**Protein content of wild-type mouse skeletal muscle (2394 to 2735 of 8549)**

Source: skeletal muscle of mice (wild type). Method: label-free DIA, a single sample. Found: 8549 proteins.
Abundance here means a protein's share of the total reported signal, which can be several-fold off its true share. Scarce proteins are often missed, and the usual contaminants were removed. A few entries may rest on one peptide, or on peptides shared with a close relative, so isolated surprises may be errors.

| Gene name | Accession | Protein name | Share (ppm) |
| --- | --- | --- | --- |
| Cdipt | Q8VDP6 | CDP-diacylglycerol--inositol 3-phosphatidyltransferase | 34 |
| Nefm | P08553 | Neurofilament medium polypeptide | 34 |
| Bcs1l | Q9CZP5 | Mitochondrial chaperone BCS1 | 34 |
| Twnk | Q8CIW5 | Twinkle mtDNA helicase | 34 |
| Gcsh | Q91WK5 | Glycine cleavage system H protein, mitochondrial | 34 |
| Mrpl51 | Q9CPY1 | Large ribosomal subunit protein mL51 | 34 |
| Mrpl38 | Q8K2M0 | Large ribosomal subunit protein mL38 | 34 |
| C5 | P06684 | Complement C5 | 34 |
| Mrpl3 | Q99N95 | Large ribosomal subunit protein uL3m | 34 |
| Hip1 | Q8VD75 | Huntingtin-interacting protein 1 | 34 |
| Rbbp4 | Q60972 | Histone-binding protein RBBP4 | 34 |
| Wdr20 | Q9D5R2 | WD repeat-containing protein 20 | 34 |
| Pip4k2c | Q91XU3 | Phosphatidylinositol 5-phosphate 4-kinase type-2 gamma | 34 |
| Tbc1d17 | Q8BYH7 | TBC1 domain family member 17 | 34 |
| Psme4 | Q5SSW2 | Proteasome activator complex subunit 4 | 34 |
| Tgfbi | P82198 | Transforming growth factor-beta-induced protein ig-h3 | 34 |
| Nln | Q91YP2 | Neurolysin, mitochondrial | 34 |
| Klc2 | O88448 | Kinesin light chain 2 | 34 |
| Mecr | Q9DCS3 | Enoyl-[acyl-carrier-protein] reductase, mitochondrial | 34 |
| Scamp2 | Q9ERN0 | Secretory carrier-associated membrane protein 2 | 34 |
| Sec13 | Q9D1M0 | Protein SEC13 homolog | 34 |
| Faf2 | Q3TDN2 | FAS-associated factor 2 | 34 |
| Tns3 | Q5SSZ5 | Tensin-3 | 34 |
| Snrpf | P62307 | Small nuclear ribonucleoprotein F | 34 |
| C8orf82 | Q8VE95 | UPF0598 protein C8orf82 homolog | 34 |
| Dlg1 | Q811D0 | Disks large homolog 1 | 34 |
| Psip1 | Q99JF8 | PC4 and SFRS1-interacting protein | 34 |
| Tm9sf2 | P58021 | Transmembrane 9 superfamily member 2 | 34 |
| Plp2 | Q9R1Q7 | Proteolipid protein 2 | 34 |
| Vma21 | Q78T54 | Vacuolar ATPase assembly integral membrane protein Vma21 | 34 |
| Ralb | Q9JIW9 | Ras-related protein Ral-B | 34 |
| Nsun4 | Q9CZ57 | 5-cytosine rRNA methyltransferase NSUN4 | 34 |
| Tomm34 | Q9CYG7 | Mitochondrial import receptor subunit TOM34 | 34 |
| Vasp | P70460 | Vasodilator-stimulated phosphoprotein | 34 |
| Mindy1 | Q76LS9 | Ubiquitin carboxyl-terminal hydrolase MINDY-1 | 33 |
| Slc3a2 | P10852 | Amino acid transporter heavy chain SLC3A2 | 33 |
| Nadk2 | Q8C5H8 | NAD kinase 2, mitochondrial | 33 |
| Ppp1r11 | Q8K1L5 | E3 ubiquitin-protein ligase PPP1R11 | 33 |
| Skic8 | Q9ERF3 | Superkiller complex protein 8 | 33 |
| Rprd1b | Q9CSU0 | Regulation of nuclear pre-mRNA domain-containing protein 1B | 33 |
| Prkag3 | Q8BGM7 | 5'-AMP-activated protein kinase subunit gamma-3 | 33 |
| Cdk5rap3 | Q99LM2 | CDK5 regulatory subunit-associated protein 3 | 33 |
| Pelo | Q80X73 | Protein pelota homolog | 33 |
| Lrrc47 | Q505F5 | Leucine-rich repeat-containing protein 47 | 33 |
| Arhgdib | Q61599 | Rho GDP-dissociation inhibitor 2 | 33 |
| Pigt | Q8BXQ2 | GPI-anchor transamidase component PIGT | 33 |
| Pdcd10 | Q8VE70 | Programmed cell death protein 10 | 33 |
| Afg1l | Q3V384 | AFG1-like ATPase | 33 |
| Vps28 | Q9D1C8 | Vacuolar protein sorting-associated protein 28 homolog | 33 |
| Lxn | P70202 | Latexin | 33 |
| Comt | O88587 | Catechol O-methyltransferase | 33 |
| Siae | P70665 | Sialate O-acetylesterase | 33 |
| Plgrkt | Q9D3P8 | Plasminogen receptor (KT) | 33 |
| Lgals3 | P16110 | Galectin-3 | 33 |
| Myg1 | Q9JK81 | MYG1 exonuclease | 33 |
| Nt5c | Q9JM14 | 5'(3')-deoxyribonucleotidase, cytosolic type | 33 |
| Vamp3 | P63024 | Vesicle-associated membrane protein 3 | 33 |
| Syap1 | Q9D5V6 | Synapse-associated protein 1 | 33 |
| Mrpl42 | Q9CPV3 | Large ribosomal subunit protein mL42 | 33 |
| Dpy30 | Q99LT0 | Protein dpy-30 homolog | 33 |
| Myadm | O35682 | Myeloid-associated differentiation marker | 33 |
| Nos1 | Q9Z0J4 | Nitric oxide synthase 1 | 33 |
| Ppp1r14c | Q8R4S0 | Protein phosphatase 1 regulatory subunit 14C | 33 |
| Akap12 | Q9WTQ5 | A-kinase anchor protein 12 | 33 |
| Wasf2 | Q8BH43 | Actin-binding protein WASF2 | 33 |
| Dtd1 | Q9DD18 | D-aminoacyl-tRNA deacylase 1 | 33 |
| Dpep1 | P31428 | Dipeptidase 1 | 33 |
| Iqsec1 | Q8R0S2 | IQ motif and SEC7 domain-containing protein 1 | 33 |
| Sorbs1 | Q62417 | Sorbin and SH3 domain-containing protein 1 | 33 |
| Rps6ka2 | Q9WUT3 | Ribosomal protein S6 kinase alpha-2 | 33 |
| Mta2 | Q9R190 | Metastasis-associated protein MTA2 | 33 |
| Ndufaf1 | Q9CWX2 | Complex I intermediate-associated protein 30, mitochondrial | 33 |
| Sart3 | Q9JLI8 | Spliceosome associated factor 3, U4/U6 recycling protein | 33 |
| Aida | Q8C4Q6 | Axin interactor, dorsalization-associated protein | 33 |
| Zyx | Q62523 | Zyxin | 33 |
| Sec23ip | Q6NZC7 | SEC23-interacting protein | 33 |
| Lrrc14 | Q8VC16 | Leucine-rich repeat-containing protein 14 | 32 |
| Cpne2 | P59108 | Copine-2 | 32 |
| Tra2b | P62996 | Transformer-2 protein homolog beta | 32 |
| Fam210a | Q8BGY7 | Protein FAM210A | 32 |
| Irgq | Q8VIM9 | Immunity-related GTPase family Q protein | 32 |
| Pot1 | Q91WC1 | Protection of telomeres protein 1 | 32 |
| Enpp2 | Q9R1E6 | Autotaxin | 32 |
| Klhl24 | Q8BRG6 | Kelch-like protein 24 | 32 |
| Map3k20 | Q9ESL4 | Mitogen-activated protein kinase kinase kinase 20 | 32 |
| Plcd4 | Q8K3R3 | 1-phosphatidylinositol 4,5-bisphosphate phosphodiesterase delta-4 | 32 |
| Naalad2 | Q9CZR2 | N-acetylated-alpha-linked acidic dipeptidase 2 | 32 |
| Thbs3 | Q05895 | Thrombospondin-3 | 32 |
| Gcn1 | E9PVA8 | Stalled ribosome sensor GCN1 | 32 |
| Ubr3 | Q5U430 | E3 ubiquitin-protein ligase UBR3 | 32 |
| Vamp8 | O70404 | Vesicle-associated membrane protein 8 | 32 |
| Hdac2 | P70288 | Histone deacetylase 2 | 32 |
| Chmp6 | P0C0A3 | Charged multivesicular body protein 6 | 32 |
| Crk | Q64010 | Adapter molecule crk | 32 |
| Pak2 | Q8CIN4 | Serine/threonine-protein kinase PAK 2 | 32 |
| Idi1 | P58044 | Isopentenyl-diphosphate Delta-isomerase 1 | 32 |
| Ociad2 | Q9D8W7 | OCIA domain-containing protein 2 | 32 |
| Nptn | P97300 | Neuroplastin | 32 |
| Gimap9 | G3X987 | GTPase IMAP family member 9 | 32 |
| Micu2 | Q8CD10 | Calcium uptake protein 2, mitochondrial | 32 |
| Recql5 | Q8VID5 | ATP-dependent DNA helicase Q5 | 32 |
| Mob1b | Q8BPB0 | MOB kinase activator 1B | 32 |
| Slc25a34 | A2ADF7 | Solute carrier family 25 member 34 | 32 |
| Hcls1 | P49710 | Hematopoietic lineage cell-specific protein | 32 |
| Pck2 | Q8BH04 | Phosphoenolpyruvate carboxykinase [GTP], mitochondrial | 32 |
| Hsdl1 | Q8BTX9 | Inactive hydroxysteroid dehydrogenase-like protein 1 | 32 |
| Trex1 | Q91XB0 | Three-prime repair exonuclease 1 | 32 |
| Acss2 | Q9QXG4 | Acetyl-coenzyme A synthetase, cytoplasmic | 32 |
| Lamtor2 | Q9JHS3 | Ragulator complex protein LAMTOR2 | 32 |
| Mrpl43 | Q99N89 | Large ribosomal subunit protein mL43 | 32 |
| Trappc5 | Q9CQA1 | Trafficking protein particle complex subunit 5 | 32 |
| Diablo | Q9JIQ3 | Diablo IAP-binding mitochondrial protein | 32 |
| Isoc2a | P85094 | Isochorismatase domain-containing protein 2A | 32 |
| Pter | Q60866 | N-acetyltaurine hydrolase | 32 |
| Zc3h15 | Q3TIV5 | Zinc finger CCCH domain-containing protein 15 | 32 |
| Oxsm | Q9D404 | 3-oxoacyl-[acyl-carrier-protein] synthase, mitochondrial | 32 |
| Sorbs3 | Q9R1Z8 | Vinexin | 32 |
| Mogs | Q80UM7 | Mannosyl-oligosaccharide glucosidase | 32 |
| Eml2 | Q7TNG5 | Echinoderm microtubule-associated protein-like 2 | 32 |
| Smarcc1 | P97496 | SWI/SNF complex subunit SMARCC1 | 32 |
| Rraga | Q80X95 | Ras-related GTP-binding protein A | 32 |
| CEFIP | D3Z1D3 | Cardiac-enriched FHL2-interacting protein | 32 |
| Nhlrc2 | Q8BZW8 | NHL repeat-containing protein 2 | 32 |
| Sf3b4 | Q8QZY9 | Splicing factor 3B subunit 4 | 32 |
| Adpgk | Q8VDL4 | ADP-dependent glucokinase | 32 |
| Mybph | P70402 | Myosin-binding protein H | 32 |
| Ube3c | Q80U95 | Ubiquitin-protein ligase E3C | 31 |
| Nup155 | Q99P88 | Nuclear pore complex protein Nup155 | 31 |
| Rock2 | P70336 | Rho-associated protein kinase 2 | 31 |
| Slc30a9 | Q5IRJ6 | Proton-coupled zinc antiporter SLC30A9, mitochondrial | 31 |
| Acsf2 | Q8VCW8 | Medium-chain acyl-CoA ligase ACSF2, mitochondrial | 31 |
| C4b | P01029 | Complement C4-B | 31 |
| Eral1 | Q9CZU4 | GTPase Era, mitochondrial | 31 |
| Ndufaf5 | A2APY7 | Arginine-hydroxylase NDUFAF5, mitochondrial | 31 |
| Csnk2a2 | O54833 | Casein kinase II subunit alpha' | 31 |
| Mrpl11 | Q9CQF0 | Large ribosomal subunit protein uL11m | 31 |
| Gaa | P70699 | Lysosomal alpha-glucosidase | 31 |
| Uqcc1 | Q9CWU6 | Ubiquinol-cytochrome c reductase complex assembly factor 1 | 31 |
| Cutc | Q9D8X1 | Copper homeostasis protein cutC homolog | 31 |
| Plod1 | Q9R0E2 | Procollagen-lysine,2-oxoglutarate 5-dioxygenase 1 | 31 |
| Bag2 | Q91YN9 | BAG family molecular chaperone regulator 2 | 31 |
| Dvl1 | P51141 | Segment polarity protein dishevelled homolog DVL-1 | 31 |
| Arfgap1 | Q9EPJ9 | ADP-ribosylation factor GTPase-activating protein 1 | 31 |
| Pla2g4a | P47713 | Cytosolic phospholipase A2 | 31 |
| Eppk1 | Q8R0W0 | Epiplakin | 31 |
| Kras | P32883 | GTPase KRas | 31 |
| Gosr2 | O35166 | Golgi SNAP receptor complex member 2 | 31 |
| Afm | O89020 | Afamin | 31 |
| Ppp2r5e | Q61151 | Serine/threonine-protein phosphatase 2A 56 kDa regulatory subunit epsilon isoform | 31 |
| Fyttd1 | Q91Z49 | UAP56-interacting factor | 31 |
| Stx12 | Q9ER00 | Syntaxin-12 | 31 |
| Efl1 | Q8C0D5 | Elongation factor-like GTPase 1 | 31 |
| Atxn10 | P28658 | Ataxin-10 | 31 |
| Mrps35 | Q8BJZ4 | Small ribosomal subunit protein mS35 | 31 |
| Ubl5 | Q9EPV8 | Ubiquitin-like protein 5 | 31 |
| Fem1aa | Q9Z2G1 | Protein fem-1 homolog A-A | 31 |
| Mapda | Q80SY6 | N6-Methyl-AMP deaminase | 31 |
| Tnpo3 | Q6P2B1 | Transportin-3 | 31 |
| Hnrnpll | Q921F4 | Heterogeneous nuclear ribonucleoprotein L-like | 31 |
| Tjp1 | P39447 | Tight junction protein 1 | 31 |
| Ap3d1 | O54774 | AP-3 complex subunit delta-1 | 31 |
| Dhrs11 | Q3U0B3 | Dehydrogenase/reductase SDR family member 11 | 31 |
| Rbm25 | B2RY56 | RNA-binding protein 25 | 31 |
| Cobl | Q5NBX1 | Protein cordon-bleu | 31 |
| Jarid2 | Q62315 | Protein Jumonji | 31 |
| Golga7 | Q91W53 | Golgin subfamily A member 7 | 31 |
| Pcp4l1 | Q6W8Q3 | Purkinje cell protein 4-like protein 1 | 31 |
| Cmc2 | Q8K199 | COX assembly mitochondrial protein 2 homolog | 31 |
| Lsm7 | Q9CQQ8 | U6 snRNA-associated Sm-like protein LSm7 | 31 |
| Ptov1 | Q91VU8 | Prostate tumor-overexpressed gene 1 protein homolog | 31 |
| Mfn2 | Q80U63 | Mitofusin-2 | 31 |
| Hypk | Q9CR41 | Huntingtin-interacting protein K | 31 |
| Pacs2 | Q3V3Q7 | Phosphofurin acidic cluster sorting protein 2 | 31 |
| Mrps16 | Q9CPX7 | Small ribosomal subunit protein bS16m | 31 |
| Ddah1 | Q9CWS0 | N(G),N(G)-dimethylarginine dimethylaminohydrolase 1 | 31 |
| Lpl | P11152 | Lipoprotein lipase | 31 |
| Stau1 | Q9Z108 | Double-stranded RNA-binding protein Staufen homolog 1 | 31 |
| Xpo7 | Q9EPK7 | Exportin-7 | 31 |
| Man2c1 | Q91W89 | Alpha-mannosidase 2C1 | 31 |
| Mia3 | Q8BI84 | Transport and Golgi organization protein 1 homolog | 30 |
| Nasp | Q99MD9 | Nuclear autoantigenic sperm protein | 30 |
| Rap1b | Q99JI6 | Ras-related protein Rap-1b | 30 |
| Mtarc1 | Q9CW42 | Mitochondrial amidoxime-reducing component 1 | 30 |
| Tmem214 | Q8BM55 | Transmembrane protein 214 | 30 |
| Adss2 | P46664 | Adenylosuccinate synthetase isozyme 2 | 30 |
| Atp6v1h | Q8BVE3 | V-type proton ATPase subunit H | 30 |
| Cwc15 | Q9JHS9 | Spliceosome-associated protein CWC15 homolog | 30 |
| Birc6 | O88738 | Dual E2 ubiquitin-conjugating enzyme/E3 ubiquitin-protein ligase BIRC6 | 30 |
| Actg1 | P63260 | Actin, cytoplasmic 2 | 30 |
| Ado | Q6PDY2 | 2-aminoethanethiol dioxygenase | 30 |
| Efhd1 | Q9D4J1 | EF-hand domain-containing protein D1 | 30 |
| Mcfd2 | Q8K5B2 | Multiple coagulation factor deficiency protein 2 homolog | 30 |
| Copg2 | Q9QXK3 | Coatomer subunit gamma-2 | 30 |
| Trdn | E9Q9K5 | Triadin | 30 |
| Dock1 | Q8BUR4 | Dedicator of cytokinesis protein 1 | 30 |
| Rpa1 | Q8VEE4 | Replication protein A 70 kDa DNA-binding subunit | 30 |
| Puf60 | Q3UEB3 | Poly(U)-binding-splicing factor PUF60 | 30 |
| Hccs | P53702 | Holocytochrome c-type synthase | 30 |
| Stat3 | P42227 | Signal transducer and activator of transcription 3 | 30 |
| Vps35l | Q8BWQ6 | VPS35 endosomal protein-sorting factor-like | 30 |
| Cd209b | Q8CJ91 | CD209 antigen-like protein B | 30 |
| Rnmt | Q9D0L8 | mRNA cap guanine-N(7) methyltransferase | 30 |
| Myl9 | Q9CQ19 | Myosin regulatory light polypeptide 9 | 30 |
| Setd3 | Q91WC0 | Actin-histidine N-methyltransferase | 30 |
| Bcap29 | Q61334 | B-cell receptor-associated protein 29 | 30 |
| Atp6v0c | P63082 | V-type proton ATPase 16 kDa proteolipid subunit c | 30 |
| Crebbp | P45481 | Histone lysine acetyltransferase CREBBP | 30 |
| Lsm5 | P62322 | U6 snRNA-associated Sm-like protein LSm5 | 30 |
| Hectd1 | Q69ZR2 | E3 ubiquitin-protein ligase HECTD1 | 30 |
| Rufy1 | Q8BIJ7 | RUN and FYVE domain-containing protein 1 | 30 |
| Gmppb | Q8BTZ7 | Mannose-1-phosphate guanylyltransferase catalytic subunit beta | 30 |
| Lpp | Q8BFW7 | Lipoma-preferred partner homolog | 30 |
| Gspt2 | Q149F3 | Eukaryotic peptide chain release factor GTP-binding subunit ERF3B | 30 |
| Rbms3 | Q8BWL5 | RNA-binding motif, single-stranded-interacting protein 3 | 30 |
| Tmem209 | Q8BRG8 | Transmembrane protein 209 | 30 |
| Tnnc1 | P19123 | Troponin C, slow skeletal and cardiac muscles | 30 |
| Tmem223 | Q9CQE2 | Transmembrane protein 223 | 30 |
| Shc2 | Q8BMC3 | SHC-transforming protein 2 | 30 |
| Ubqln2 | Q9QZM0 | Ubiquilin-2 | 30 |
| Nudt16 | Q6P3D0 | U8 snoRNA-decapping enzyme | 30 |
| Ubfd1 | Q78JW9 | Ubiquitin domain-containing protein UBFD1 | 29 |
| Mapk10 | Q61831 | Mitogen-activated protein kinase 10 | 29 |
| Ctsa | P16675 | Lysosomal protective protein | 29 |
| Rnaset2a/Rnaset2b | C0HKG5 | Ribonuclease T2-A | 29 |
| Mustn1 | Q99JI1 | Musculoskeletal embryonic nuclear protein 1 | 29 |
| Ncstn | P57716 | Nicastrin | 29 |
| Pds5b | Q4VA53 | Sister chromatid cohesion protein PDS5 homolog B | 29 |
| Lrpap1 | P55302 | Alpha-2-macroglobulin receptor-associated protein | 29 |
| Capza1 | P47753 | F-actin-capping protein subunit alpha-1 | 29 |
| Smpd2 | O70572 | Sphingomyelin phosphodiesterase 2 | 29 |
| Dhx58 | Q99J87 | ATP-dependent RNA helicase DHX58 | 29 |
| Lsm1 | Q8VC85 | U6 snRNA-associated Sm-like protein LSm1 | 29 |
| Raf1 | Q99N57 | RAF proto-oncogene serine/threonine-protein kinase | 29 |
| Stxbp3 | Q60770 | Syntaxin-binding protein 3 | 29 |
| Esyt2 | Q3TZZ7 | Extended synaptotagmin-2 | 29 |
| Pou2f1 | P25425 | POU domain, class 2, transcription factor 1 | 29 |
| Mtch1 | Q791T5 | Mitochondrial carrier homolog 1 | 29 |
| Fbl | P35550 | rRNA 2'-O-methyltransferase fibrillarin | 29 |
| Pin4 | Q9CWW6 | Peptidyl-prolyl cis-trans isomerase NIMA-interacting 4 | 29 |
| Styxl2 | Q148W8 | Serine/threonine/tyrosine-interacting-like protein 2 | 29 |
| Nelfe | P19426 | Negative elongation factor E | 29 |
| Fmo1 | P50285 | Flavin-containing monooxygenase 1 | 29 |
| Dynlt3 | P56387 | Dynein light chain Tctex-type 3 | 29 |
| Thumpd1 | Q99J36 | THUMP domain-containing protein 1 | 29 |
| Stk38 | Q91VJ4 | Serine/threonine-protein kinase 38 | 29 |
| Cnot1 | Q6ZQ08 | CCR4-NOT transcription complex subunit 1 | 29 |
| Pecam1 | Q08481 | Platelet endothelial cell adhesion molecule | 29 |
| Slfn5 | Q8CBA2 | Schlafen family member 5 | 29 |
| Dcaf10 | A2AKB9 | DDB1- and CUL4-associated factor 10 | 29 |
| Tax1bp3 | Q9DBG9 | Tax1-binding protein 3 | 29 |
| Prx | O55103 | Periaxin | 29 |
| Rbm14 | Q8C2Q3 | RNA-binding protein 14 | 29 |
| Cybc1 | Q3TYS2 | Cytochrome b-245 chaperone 1 | 29 |
| Arpp19 | P56212 | cAMP-regulated phosphoprotein 19 | 29 |
| Cmpk2 | Q3U5Q7 | UMP-CMP kinase 2, mitochondrial | 29 |
| Ddx3y | Q62095 | ATP-dependent RNA helicase DDX3Y | 29 |
| Lrrc57 | Q9D1G5 | Leucine-rich repeat-containing protein 57 | 29 |
| Dnajb1 | Q9QYJ3 | DnaJ homolog subfamily B member 1 | 29 |
| Tmem119 | Q8R138 | Transmembrane protein 119 | 29 |
| Lyrm4 | Q8K215 | LYR motif-containing protein 4 | 29 |
| Cyfip1 | Q7TMB8 | Cytoplasmic FMR1-interacting protein 1 | 29 |
| Rabep2 | Q91WG2 | Rab GTPase-binding effector protein 2 | 28 |
| Fbxo40 | P62932 | F-box only protein 40 | 28 |
| Ubl7 | Q91W67 | Ubiquitin-like protein 7 | 28 |
| Tmx3 | Q8BXZ1 | Protein disulfide-isomerase TMX3 | 28 |
| Pef1 | Q8BFY6 | Peflin | 28 |
| Uaca | Q8CGB3 | Uveal autoantigen with coiled-coil domains and ankyrin repeats | 28 |
| Parl | Q5XJY4 | Presenilin-associated rhomboid-like protein, mitochondrial | 28 |
| Nif3l1 | Q9EQ80 | NIF3-like protein 1 | 28 |
| Mta3 | Q924K8 | Metastasis-associated protein MTA3 | 28 |
| Cnn2 | Q08093 | Calponin-2 | 28 |
| Btf3 | Q64152 | Transcription factor BTF3 | 28 |
| Tmem126b | Q9D1R1 | Complex I assembly factor TMEM126B, mitochondrial | 28 |
| Impa2 | Q91UZ5 | Inositol monophosphatase 2 | 28 |
| Snca | O55042 | Alpha-synuclein | 28 |
| Thrap3 | Q569Z6 | Thyroid hormone receptor-associated protein 3 | 28 |
| Nop56 | Q9D6Z1 | Nucleolar protein 56 | 28 |
| Edem2 | Q8BJT9 | ER degradation-enhancing alpha-mannosidase-like protein 2 | 28 |
| Tm9sf4 | Q8BH24 | Transmembrane 9 superfamily member 4 | 28 |
| Mtss1 | Q8R1S4 | Protein MTSS 1 | 28 |
| Nup98 | Q6PFD9 | Nuclear pore complex protein Nup98-Nup96 | 28 |
| Gnao1 | P18872 | Guanine nucleotide-binding protein G(o) subunit alpha | 28 |
| Pias4 | Q9JM05 | E3 SUMO-protein ligase PIAS4 | 28 |
| Rab8a | P55258 | Ras-related protein Rab-8A | 28 |
| Kmt2b | O08550 | Histone-lysine N-methyltransferase 2B | 28 |
| Echdc3 | Q9D7J9 | Enoyl-CoA hydratase domain-containing protein 3, mitochondrial | 28 |
| Ptgfrn | Q9WV91 | Prostaglandin F2 receptor negative regulator | 28 |
| Tapt1 | Q4VBD2 | Transmembrane anterior posterior transformation protein 1 | 28 |
| Arf2 | Q8BSL7 | ADP-ribosylation factor 2 | 28 |
| Trim25 | Q61510 | E3 ubiquitin/ISG15 ligase TRIM25 | 28 |
| Srpk2 | O54781 | SRSF protein kinase 2 | 28 |
| Ccdc51 | Q3URS9 | Mitochondrial potassium channel | 28 |
| Gltp | Q9JL62 | Glycolipid transfer protein | 28 |
| Pigs | Q6PD26 | GPI-anchor transamidase component PIGS | 28 |
| Hook1 | Q8BIL5 | Protein Hook homolog 1 | 28 |
| Ctsb | P10605 | Cathepsin B | 28 |
| Myct1 | Q8R411 | Myc target protein 1 | 28 |
| Stk39 | Q9Z1W9 | STE20/SPS1-related proline-alanine-rich protein kinase | 28 |
| Edf1 | Q9JMG1 | Endothelial differentiation-related factor 1 | 28 |
| Ahdc1 | Q6PAL7 | Transcription factor Gibbin | 28 |
| Dbnl | Q62418 | Drebrin-like protein | 28 |
| Tex10 | Q3URQ0 | Testis-expressed protein 10 | 28 |
| Stat1 | P42225 | Signal transducer and activator of transcription 1 | 28 |
| Appl1 | Q8K3H0 | DCC-interacting protein 13-alpha | 28 |
| Snx9 | Q91VH2 | Sorting nexin-9 | 28 |
| Oxnad1 | Q8VE38 | Oxidoreductase NAD-binding domain-containing protein 1 | 28 |
| Gtf2i | Q9ESZ8 | General transcription factor II-I | 28 |
| Trappc4 | Q9ES56 | Trafficking protein particle complex subunit 4 | 28 |
| Mfsd5 | Q921Y4 | Molybdate-anion transporter | 28 |
| Drg2 | Q9QXB9 | Developmentally-regulated GTP-binding protein 2 | 28 |
| Polr2l | P62876 | DNA-directed RNA polymerases I, II, and III subunit RPABC5 | 28 |
| Hif1an | Q8BLR9 | Hypoxia-inducible factor 1-alpha inhibitor | 28 |
| Aldh16a1 | Q571I9 | Aldehyde dehydrogenase family 16 member A1 | 28 |
| Fbxo28 | Q8BIG4 | F-box only protein 28 | 28 |
| Hspa12a | Q8K0U4 | Heat shock 70 kDa protein 12A | 28 |
| Csad | Q9DBE0 | Cysteine sulfinic acid decarboxylase | 28 |
| Prxl2a | Q9CYH2 | Peroxiredoxin-like 2A | 28 |
| Cmc1 | Q9CPZ8 | COX assembly mitochondrial protein homolog | 28 |
| Scamp4 | Q9JKV5 | Secretory carrier-associated membrane protein 4 | 28 |
| Szrd1 | Q6NXN1 | SUZ RNA-binding domain-containing | 28 |
| Slc25a42 | Q8R0Y8 | Mitochondrial coenzyme A transporter SLC25A42 | 28 |
| Faf1 | P54731 | FAS-associated factor 1 | 28 |
| Sorbs2 | Q3UTJ2 | Sorbin and SH3 domain-containing protein 2 | 28 |
| Fam114a2 | Q8VE88 | Protein FAM114A2 | 28 |
| Hdgfl3 | Q9JMG7 | Hepatoma-derived growth factor-related protein 3 | 28 |
| Wipi1 | Q8R3E3 | WD repeat domain phosphoinositide-interacting protein 1 | 28 |
| Cyth4 | Q80YW0 | Cytohesin-4 | 28 |
| Kank2 | Q8BX02 | KN motif and ankyrin repeat domain-containing protein 2 | 28 |
| Ugt1a9 | Q62452 | UDP-glucuronosyltransferase 1A9 | 28 |
| Pkn1 | P70268 | Serine/threonine-protein kinase N1 | 28 |
| Tmlhe | Q91ZE0 | Trimethyllysine dioxygenase, mitochondrial | 28 |
| Abhd6 | Q8R2Y0 | Monoacylglycerol lipase ABHD6 | 28 |
| Ftl1 | P29391 | Ferritin light chain 1 | 28 |
| Lsm12 | Q9D0R8 | Protein LSM12 | 27 |
| Prpf6 | Q91YR7 | Pre-mRNA-processing factor 6 | 27 |
| Pon2 | Q62086 | Serum paraoxonase/arylesterase 2 | 27 |
| Timm29 | Q8BGX2 | Mitochondrial import inner membrane translocase subunit Tim29 | 27 |
| Chil3 | O35744 | Chitinase-like protein 3 | 27 |
| Ap5s1 | Q9D742 | AP-5 complex subunit sigma-1 | 27 |
| Wnk1 | P83741 | Serine/threonine-protein kinase WNK1 | 27 |
| Snx12 | O70493 | Sorting nexin-12 | 27 |
| Ctps1 | P70698 | CTP synthase 1 | 27 |